# APZ42_017161, Vitelline membrane outer layer protein 1 in Daphnia magna

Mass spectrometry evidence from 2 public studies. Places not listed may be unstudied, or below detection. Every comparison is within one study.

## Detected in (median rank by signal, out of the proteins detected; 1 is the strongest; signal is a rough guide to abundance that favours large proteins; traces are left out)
- gut	rank 200 of 5000 (1 study)
- whole body	rank 590 of 4400 (1 study)
- whole organism	rank 1500 of 2300 (1 study)